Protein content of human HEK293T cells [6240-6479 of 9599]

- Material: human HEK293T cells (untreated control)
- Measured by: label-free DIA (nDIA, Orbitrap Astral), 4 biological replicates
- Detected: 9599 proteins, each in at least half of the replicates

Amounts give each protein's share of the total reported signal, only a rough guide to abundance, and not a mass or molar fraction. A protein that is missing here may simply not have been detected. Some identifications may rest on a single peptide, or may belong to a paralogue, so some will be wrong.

- PLEKHO2 (Pleckstrin homology domain-containing family O member 2) [Q8TD55] | 10 ppm
- ALG11 (GDP-Man:Man(3)GlcNAc(2)-PP-Dol alpha-1,2-mannosyltransferase) [Q2TAA5] | 10 ppm
- TECPR2 (Tectonin beta-propeller repeat-containing protein 2) [O15040] | 10 ppm
- QSER1 (Glutamine and serine-rich protein 1) [Q2KHR3] | 10 ppm
- ZIC5 (Zinc finger protein ZIC 5) [Q96T25] | 10 ppm
- TRIM2 (Tripartite motif-containing protein 2) [Q9C040] | 10 ppm
- OAS3 (2'-5'-oligoadenylate synthase 3) [Q9Y6K5] | 10 ppm
- BORCS6 (BLOC-1-related complex subunit 6) [Q96GS4] | 10 ppm
- RLF (Zinc finger protein Rlf) [Q13129] | 10 ppm
- PCNX3 (Pecanex-like protein 3) [Q9H6A9] | 10 ppm
- SYNE3 (Nesprin-3) [Q6ZMZ3] | 10 ppm
- SLC16A2 (Monocarboxylate transporter 8) [P36021] | 10 ppm
- ZDHHC3 (Palmitoyltransferase ZDHHC3) [Q9NYG2] | 10 ppm
- POMK (Protein O-mannose kinase) [Q9H5K3] | 10 ppm
- MAPK7 (Mitogen-activated protein kinase 7) [Q13164] | 10 ppm
- IQCB1 (IQ calmodulin-binding motif-containing protein 1) [Q15051] | 10 ppm
- UEVLD (Ubiquitin-conjugating enzyme E2 variant 3) [Q8IX04] | 10 ppm
- STK35 (Serine/threonine-protein kinase 35) [Q8TDR2] | 10 ppm
- WDR37 (WD repeat-containing protein 37) [Q9Y2I8] | 10 ppm
- OCLN (Occludin) [Q16625] | 10 ppm
- CDK5RAP2 (CDK5 regulatory subunit-associated protein 2) [Q96SN8] | 10 ppm
- MCM8 (DNA helicase MCM8) [Q9UJA3] | 10 ppm
- MYSM1 (Deubiquitinase MYSM1) [Q5VVJ2] | 10 ppm
- ZBTB7A (Zinc finger and BTB domain-containing protein 7A) [O95365] | 10 ppm
- DNAJC16 (DnaJ homolog subfamily C member 16) [Q9Y2G8] | 10 ppm
- AGRN (Agrin) [O00468] | 10 ppm
- EXTL2 (Exostosin-like 2) [Q9UBQ6] | 10 ppm
- ANKRD46 (Ankyrin repeat domain-containing protein 46) [Q86W74] | 10 ppm
- MKRN1 (E3 ubiquitin-protein ligase makorin-1) [Q9UHC7] | 10 ppm
- CHD9 (Chromodomain-helicase-DNA-binding protein 9) [Q3L8U1] | 10 ppm
- RB1CC1 (RB1-inducible coiled-coil protein 1) [Q8TDY2] | 10 ppm
- WRAP53 (Telomerase Cajal body protein 1) [Q9BUR4] | 10 ppm
- ENOSF1 (Mitochondrial enolase superfamily member 1) [Q7L5Y1] | 10 ppm
- MPDZ (Multiple PDZ domain protein) [O75970] | 10 ppm
- DNMT3B (DNA (cytosine-5)-methyltransferase 3B) [Q9UBC3] | 10 ppm
- SCAP (Sterol regulatory element-binding protein cleavage-activating protein) [Q12770] | 10 ppm
- TRIM56 (E3 ubiquitin-protein ligase TRIM56) [Q9BRZ2] | 10 ppm
- XPA (DNA repair protein complementing XP-A cells) [P23025] | 10 ppm
- E2F6 (Transcription factor E2F6) [O75461] | 10 ppm
- CEBPB (CCAAT/enhancer-binding protein beta) [P17676] | 10 ppm
- LMOD1 (Leiomodin-1) [P29536] | 9.9 ppm
- DENND1A (DENN domain-containing protein 1A) [Q8TEH3] | 9.9 ppm
- AHDC1 (Transcription factor Gibbin) [Q5TGY3] | 9.9 ppm
- FAM89A (Protein FAM89A) [Q96GI7] | 9.9 ppm
- OXNAD1 (Oxidoreductase NAD-binding domain-containing protein 1) [Q96HP4] | 9.9 ppm
- PGS1 (CDP-diacylglycerol--glycerol-3-phosphate 3-phosphatidyltransferase, mitochondrial) [Q32NB8] | 9.9 ppm
- CWF19L2 (CWF19-like protein 2) [Q2TBE0] | 9.9 ppm
- ZNF830 (Zinc finger protein 830) [Q96NB3] | 9.9 ppm
- RBPMS (RNA-binding protein with multiple splicing) [Q93062] | 9.9 ppm
- UGCG (Ceramide glucosyltransferase) [Q16739] | 9.9 ppm
- MRPL35 (Large ribosomal subunit protein bL35m) [Q9NZE8] | 9.9 ppm
- PSEN1 (Presenilin-1) [P49768] | 9.9 ppm
- NET1 (Neuroepithelial cell-transforming gene 1 protein) [Q7Z628] | 9.9 ppm
- GFOD2 (Glucose-fructose oxidoreductase domain-containing protein 2) [Q3B7J2] | 9.9 ppm
- TDRKH (Tudor and KH domain-containing protein) [Q9Y2W6] | 9.9 ppm
- SIAE (Sialate O-acetylesterase) [Q9HAT2] | 9.9 ppm
- SAP30L (Histone deacetylase complex subunit SAP30L) [Q9HAJ7] | 9.9 ppm
- CBLB (E3 ubiquitin-protein ligase CBL-B) [Q13191] | 9.9 ppm
- PIEZO1 (Piezo-type mechanosensitive ion channel component 1) [Q92508] | 9.9 ppm
- NOPCHAP1 (NOP protein chaperone 1) [Q8N5I9] | 9.9 ppm
- STRADA (STE20-related kinase adapter protein alpha) [Q7RTN6] | 9.9 ppm
- ZFY (Zinc finger Y-chromosomal protein) [P08048] | 9.9 ppm
- EPS8 (Epidermal growth factor receptor kinase substrate 8) [Q12929] | 9.9 ppm
- RPUSD4 (Pseudouridylate synthase RPUSD4, mitochondrial) [Q96CM3] | 9.8 ppm
- UHRF2 (E3 ubiquitin-protein ligase UHRF2) [Q96PU4] | 9.8 ppm
- NAA80 (N-alpha-acetyltransferase 80) [Q93015] | 9.8 ppm
- GTF2H1 (General transcription factor IIH subunit 1) [P32780] | 9.8 ppm
- DAB2IP (Disabled homolog 2-interacting protein) [Q5VWQ8] | 9.8 ppm
- SMARCD3 (SWI/SNF-related matrix-associated actin-dependent regulator of chromatin subfamily D member 3) [Q6STE5] | 9.8 ppm
- TMEM237 (Transmembrane protein 237) [Q96Q45] | 9.8 ppm
- NPHP3 (Nephrocystin-3) [Q7Z494] | 9.8 ppm
- KBTBD4 (Kelch repeat and BTB domain-containing protein 4) [Q9NVX7] | 9.8 ppm
- PARD6B (Partitioning defective 6 homolog beta) [Q9BYG5] | 9.8 ppm
- SNAP47 (Synaptosomal-associated protein 47) [Q5SQN1] | 9.8 ppm
- PMS2P11 (Putative postmeiotic segregation increased 2-like protein 11) [Q13670] | 9.8 ppm
- CFAP410 (Cilia- and flagella-associated protein 410) [O43822] | 9.8 ppm
- C1GALT1C1 (C1GALT1-specific chaperone 1) [Q96EU7] | 9.8 ppm
- CCNL1 (Cyclin-L1) [Q9UK58] | 9.8 ppm
- FOXJ3 (Forkhead box protein J3) [Q9UPW0] | 9.8 ppm
- ADGRV1 (Adhesion G-protein coupled receptor V1) [Q8WXG9] | 9.8 ppm, seen in 3 of 4
- HPS5 (BLOC-2 complex member HPS5) [Q9UPZ3] | 9.8 ppm
- MT-CO3 (Cytochrome c oxidase subunit 3) [P00414] | 9.8 ppm
- AP4M1 (AP-4 complex subunit mu-1) [O00189] | 9.8 ppm
- RADX (RPA-related protein RADX) [Q6NSI4] | 9.8 ppm
- GPAT3 (Glycerol-3-phosphate acyltransferase 3) [Q53EU6] | 9.8 ppm
- SLC25A29 (Mitochondrial basic amino acids transporter) [Q8N8R3] | 9.8 ppm
- ELF4 (ETS-related transcription factor Elf-4) [Q99607] | 9.7 ppm
- MED31 (Mediator of RNA polymerase II transcription subunit 31) [Q9Y3C7] | 9.7 ppm
- ROBO1 (Roundabout homolog 1) [Q9Y6N7] | 9.7 ppm
- HOMER3 (Homer protein homolog 3) [Q9NSC5] | 9.7 ppm
- FBH1 (F-box DNA helicase 1) [Q8NFZ0] | 9.7 ppm
- AGPAT4 (1-acyl-sn-glycerol-3-phosphate acyltransferase delta) [Q9NRZ5] | 9.7 ppm
- FEM1B (Protein fem-1 homolog B) [Q9UK73] | 9.7 ppm
- GLDC (Glycine dehydrogenase (decarboxylating), mitochondrial) [P23378] | 9.7 ppm
- LIG4 (DNA ligase 4) [P49917] | 9.7 ppm
- KIAA1217 (Sickle tail protein homolog) [Q5T5P2] | 9.7 ppm
- PEX13 (Peroxisomal membrane protein PEX13) [Q92968] | 9.7 ppm
- PKN3 (Serine/threonine-protein kinase N3) [Q6P5Z2] | 9.7 ppm
- FBXL20 (F-box/LRR-repeat protein 20) [Q96IG2] | 9.7 ppm
- ITPR1 (Inositol 1,4,5-trisphosphate-gated calcium channel ITPR1) [Q14643] | 9.7 ppm
- ITPRIP (Inositol 1,4,5-trisphosphate receptor-interacting protein) [Q8IWB1] | 9.7 ppm
- GALT (Galactose-1-phosphate uridylyltransferase) [P07902] | 9.7 ppm
- ZMAT5 (Zinc finger matrin-type protein 5) [Q9UDW3] | 9.7 ppm
- MGAT4B (Alpha-1,3-mannosyl-glycoprotein 4-beta-N-acetylglucosaminyltransferase B) [Q9UQ53] | 9.7 ppm
- DMXL2 (DmX-like protein 2) [Q8TDJ6] | 9.7 ppm
- POGK (Pogo transposable element with KRAB domain) [Q9P215] | 9.7 ppm
- COLGALT2 (Procollagen galactosyltransferase 2) [Q8IYK4] | 9.7 ppm
- KDM2B (Lysine-specific demethylase 2B) [Q8NHM5] | 9.7 ppm
- SYTL4 (Synaptotagmin-like protein 4) [Q96C24] | 9.7 ppm
- NHSL1 (NHS-like protein 1) [Q5SYE7] | 9.7 ppm
- GMIP (GEM-interacting protein) [Q9P107] | 9.7 ppm
- ALKBH8 (tRNA (carboxymethyluridine(34)-5-O)-methyltransferase ALKBH8) [Q96BT7] | 9.7 ppm
- AP3M2 (AP-3 complex subunit mu-2) [P53677] | 9.6 ppm
- ITGB4 (Integrin beta-4) [P16144] | 9.6 ppm
- ZNF580 (Zinc finger protein 580) [Q9UK33] | 9.6 ppm
- ANKRD13A (Ankyrin repeat domain-containing protein 13A) [Q8IZ07] | 9.6 ppm
- ASH1L (Histone-lysine N-methyltransferase ASH1L) [Q9NR48] | 9.6 ppm
- TTC12 (Tetratricopeptide repeat protein 12) [Q9H892] | 9.6 ppm
- KLHL22 (Kelch-like protein 22) [Q53GT1] | 9.6 ppm
- SIVA1 (Apoptosis regulatory protein Siva) [O15304] | 9.6 ppm
- MOCS1 (Molybdenum cofactor biosynthesis protein 1) [Q9NZB8] | 9.6 ppm
- CFAP418 (Cilia- and flagella-associated protein 418) [Q96NL8] | 9.6 ppm, seen in 3 of 4
- PUS3 (tRNA pseudouridine(38/39) synthase) [Q9BZE2] | 9.6 ppm
- HDAC7 (Histone deacetylase 7) [Q8WUI4] | 9.6 ppm
- AP5Z1 (AP-5 complex subunit zeta-1) [O43299] | 9.6 ppm
- KBTBD7 (Kelch repeat and BTB domain-containing protein 7) [Q8WVZ9] | 9.6 ppm
- CDCA2 (Cell division cycle-associated protein 2) [Q69YH5] | 9.6 ppm
- PRKAB2 (5'-AMP-activated protein kinase subunit beta-2) [O43741] | 9.6 ppm
- RPL26L1 (Ribosomal protein uL24-like) [Q9UNX3] | 9.6 ppm
- CCDC92 (Coiled-coil domain-containing protein 92) [Q53HC0] | 9.6 ppm
- GLIPR2 (Golgi-associated plant pathogenesis-related protein 1) [Q9H4G4] | 9.6 ppm
- STAT6 (Signal transducer and activator of transcription 6) [P42226] | 9.6 ppm
- USP33 (Ubiquitin carboxyl-terminal hydrolase 33) [Q8TEY7] | 9.6 ppm
- MTNAP1 (Mitochondrial nucleoid-associated protein 1) [Q9BSJ5] | 9.6 ppm
- SDC2 (Syndecan-2) [P34741] | 9.6 ppm
- NCOA7 (Nuclear receptor coactivator 7) [Q8NI08] | 9.6 ppm
- CSTPP1 (Centriolar satellite-associated tubulin polyglutamylase complex regulator 1) [Q9H6J7] | 9.6 ppm, seen in 3 of 4
- PCMTD2 (Protein-L-isoaspartate O-methyltransferase domain-containing protein 2) [Q9NV79] | 9.6 ppm
- ATXN1L (Ataxin-1-like) [P0C7T5] | 9.6 ppm
- CEP78 (Centrosomal protein of 78 kDa) [Q5JTW2] | 9.6 ppm
- MBTD1 (MBT domain-containing protein 1) [Q05BQ5] | 9.6 ppm
- TTC13 (Tetratricopeptide repeat protein 13) [Q8NBP0] | 9.6 ppm
- TRIM71 (E3 ubiquitin-protein ligase TRIM71) [Q2Q1W2] | 9.6 ppm
- DUSP11 (RNA/RNP complex-1-interacting phosphatase) [O75319] | 9.6 ppm
- BCAP29 (B-cell receptor-associated protein 29) [Q9UHQ4] | 9.6 ppm
- TRAPPC9 (Trafficking protein particle complex subunit 9) [Q96Q05] | 9.6 ppm
- ANAPC15 (Anaphase-promoting complex subunit 15) [P60006] | 9.5 ppm
- GDPGP1 (GDP-D-glucose phosphorylase 1) [Q6ZNW5] | 9.5 ppm
- FYCO1 (FYVE and coiled-coil domain-containing protein 1) [Q9BQS8] | 9.5 ppm
- TAB2 (TGF-beta-activated kinase 1 and MAP3K7-binding protein 2) [Q9NYJ8] | 9.5 ppm
- GPAM (Glycerol-3-phosphate acyltransferase 1, mitochondrial) [Q9HCL2] | 9.5 ppm
- SPHK2 (Sphingosine kinase 2) [Q9NRA0] | 9.5 ppm
- FADS1 (Acyl-CoA (8-3)-desaturase) [O60427] | 9.5 ppm
- WBP4 (WW domain-binding protein 4) [O75554] | 9.5 ppm
- LLGL2 (LLGL scribble cell polarity complex component 2) [Q6P1M3] | 9.5 ppm
- GAB1 (GRB2-associated-binding protein 1) [Q13480] | 9.5 ppm
- MDM1 (Nuclear protein MDM1) [Q8TC05] | 9.5 ppm
- H6PD (GDH/6PGL endoplasmic bifunctional protein) [O95479] | 9.5 ppm
- FAM234A (Protein FAM234A) [Q9H0X4] | 9.5 ppm
- DTL (Denticleless protein homolog) [Q9NZJ0] | 9.5 ppm
- SYK (Tyrosine-protein kinase SYK) [P43405] | 9.5 ppm
- PLCH1 (1-phosphatidylinositol 4,5-bisphosphate phosphodiesterase eta-1) [Q4KWH8] | 9.5 ppm
- DDX19B (ATP-dependent RNA helicase DDX19B) [Q9UMR2] | 9.5 ppm
- KLRG2 (Killer cell lectin-like receptor subfamily G member 2) [A4D1S0] | 9.5 ppm
- MCUB (Calcium uniporter regulatory subunit MCUb, mitochondrial) [Q9NWR8] | 9.5 ppm
- EYA4 (Protein phosphatase EYA4) [O95677] | 9.5 ppm
- SLC2A2 (Solute carrier family 2, facilitated glucose transporter member 2) [P11168] | 9.5 ppm
- TMEM160 (Transmembrane protein 160) [Q9NX00] | 9.5 ppm
- IBTK (Inhibitor of Bruton tyrosine kinase) [Q9P2D0] | 9.5 ppm
- MAP3K5 (Mitogen-activated protein kinase kinase kinase 5) [Q99683] | 9.4 ppm
- C2orf69 (Mitochondrial protein C2orf69) [Q8N8R5] | 9.4 ppm
- RC3H1 (Roquin-1) [Q5TC82] | 9.4 ppm
- TAF1 (Transcription initiation factor TFIID subunit 1) [P21675] | 9.4 ppm
- CCDC18 (Coiled-coil domain-containing protein 18) [Q5T9S5] | 9.4 ppm
- AMMECR1L (AMMECR1-like protein) [Q6DCA0] | 9.4 ppm
- MLXIP (MLX-interacting protein) [Q9HAP2] | 9.4 ppm
- RWDD3 (RWD domain-containing protein 3) [Q9Y3V2] | 9.4 ppm
- POU3F2 (POU domain, class 3, transcription factor 2) [P20265] | 9.4 ppm
- JADE3 (Protein Jade-3) [Q92613] | 9.4 ppm
- TUSC2 (Tumor suppressor candidate 2) [O75896] | 9.4 ppm
- NEDD4 (E3 ubiquitin-protein ligase NEDD4) [P46934] | 9.4 ppm
- AGPAT1 (1-acyl-sn-glycerol-3-phosphate acyltransferase alpha) [Q99943] | 9.4 ppm
- RAD17 (Cell cycle checkpoint protein RAD17) [O75943] | 9.4 ppm
- STARD10 (START domain-containing protein 10) [Q9Y365] | 9.4 ppm
- MED26 (Mediator of RNA polymerase II transcription subunit 26) [O95402] | 9.4 ppm
- DNAJC5 (DnaJ homolog subfamily C member 5) [Q9H3Z4] | 9.4 ppm
- ALKBH6 (Probable RNA/DNA demethylase ALKBH6) [Q3KRA9] | 9.4 ppm
- NGEF (Ephexin-1) [Q8N5V2] | 9.4 ppm
- MADD (MAP kinase-activating death domain protein) [Q8WXG6] | 9.4 ppm
- ANK1 (Ankyrin-1) [P16157] | 9.4 ppm
- MIEF1 (Mitochondrial dynamics protein MIEF1) [Q9NQG6] | 9.4 ppm
- HPS3 (BLOC-2 complex member HPS3) [Q969F9] | 9.4 ppm
- SLC6A6 (Sodium- and chloride-dependent taurine transporter) [P31641] | 9.4 ppm
- IL1RAP (Interleukin-1 receptor accessory protein) [Q9NPH3] | 9.4 ppm
- KCTD9 (BTB/POZ domain-containing protein KCTD9) [Q7L273] | 9.4 ppm
- KCTD3 (BTB/POZ domain-containing protein KCTD3) [Q9Y597] | 9.4 ppm
- TNRC6C (Trinucleotide repeat-containing gene 6C protein) [Q9HCJ0] | 9.4 ppm
- INPP5A (Inositol polyphosphate-5-phosphatase A) [Q14642] | 9.3 ppm
- RNASEH1 (Ribonuclease H1) [O60930] | 9.3 ppm
- KIAA1671 (Uncharacterized protein KIAA1671) [Q9BY89] | 9.3 ppm
- CTDNEP1 (CTD nuclear envelope phosphatase 1) [O95476] | 9.3 ppm
- CERK (Ceramide kinase) [Q8TCT0] | 9.3 ppm
- TIMM10B (Mitochondrial import inner membrane translocase subunit Tim10 B) [Q9Y5J6] | 9.3 ppm
- BAG1 (BAG family molecular chaperone regulator 1) [Q99933] | 9.3 ppm
- AKR1B10 (Aldo-keto reductase family 1 member B10) [O60218] | 9.3 ppm
- ACTMAP (Actin maturation protease) [Q5BKX5] | 9.3 ppm
- PRPF40B (Pre-mRNA-processing factor 40 homolog B) [Q6NWY9] | 9.3 ppm
- WRAP73 (WD repeat-containing protein WRAP73) [Q9P2S5] | 9.3 ppm
- MANBAL (Protein MANBAL) [Q9NQG1] | 9.3 ppm
- NAA38 (N-alpha-acetyltransferase 38, NatC auxiliary subunit) [Q9BRA0] | 9.3 ppm
- PPP2R3A (Serine/threonine-protein phosphatase 2A regulatory subunit B'' subunit alpha) [Q06190] | 9.3 ppm
- ZHX3 (Zinc fingers and homeoboxes protein 3) [Q9H4I2] | 9.3 ppm
- STN1 (CST complex subunit STN1) [Q9H668] | 9.3 ppm
- CYB561D2 (Transmembrane reductase CYB561D2) [O14569] | 9.2 ppm
- DNAJC30 (DnaJ homolog subfamily C member 30, mitochondrial) [Q96LL9] | 9.2 ppm
- IFT122 (Intraflagellar transport protein 122 homolog) [Q9HBG6] | 9.2 ppm
- NOL4L (Nucleolar protein 4-like) [Q96MY1] | 9.2 ppm
- SLC7A6OS (Probable RNA polymerase II nuclear localization protein SLC7A6OS) [Q96CW6] | 9.2 ppm
- SLC25A46 (Mitochondrial outer membrane protein SLC25A46) [Q96AG3] | 9.2 ppm
- DCLRE1B (5' exonuclease Apollo) [Q9H816] | 9.2 ppm
- IFT52 (Intraflagellar transport protein 52 homolog) [Q9Y366] | 9.2 ppm
- ZBTB21 (Zinc finger and BTB domain-containing protein 21) [Q9ULJ3] | 9.2 ppm
- C1GALT1 (Glycoprotein-N-acetylgalactosamine 3-beta-galactosyltransferase 1) [Q9NS00] | 9.2 ppm
- PTP4A1 (Protein tyrosine phosphatase type IVA 1) [Q93096] | 9.2 ppm
- USF2 (Upstream stimulatory factor 2) [Q15853] | 9.2 ppm
- CENPI (Centromere protein I) [Q92674] | 9.2 ppm
- USP21 (Ubiquitin carboxyl-terminal hydrolase 21) [Q9UK80] | 9.2 ppm
- FANCG (Fanconi anemia group G protein) [O15287] | 9.2 ppm
- OBSCN (Obscurin) [Q5VST9] | 9.2 ppm
- CNOT8 (CCR4-NOT transcription complex subunit 8) [Q9UFF9] | 9.2 ppm
- APC2 (Adenomatous polyposis coli protein 2) [O95996] | 9.2 ppm
- RBSN (Rabenosyn-5) [Q9H1K0] | 9.2 ppm
- JMY (Junction-mediating and -regulatory protein) [Q8N9B5] | 9.2 ppm
- RAB28 (Ras-related protein Rab-28) [P51157] | 9.1 ppm
- IFT57 (Intraflagellar transport protein 57 homolog) [Q9NWB7] | 9.1 ppm
- CSNK1G1 (Casein kinase I isoform gamma-1) [Q9HCP0] | 9.1 ppm
- CNNM2 (Metal transporter CNNM2) [Q9H8M5] | 9.1 ppm
- MYLK (Myosin light chain kinase, smooth muscle) [Q15746] | 9.1 ppm
- MIS18BP1 (Mis18-binding protein 1) [Q6P0N0] | 9.1 ppm
- IFT88 (Intraflagellar transport protein 88 homolog) [Q13099] | 9.1 ppm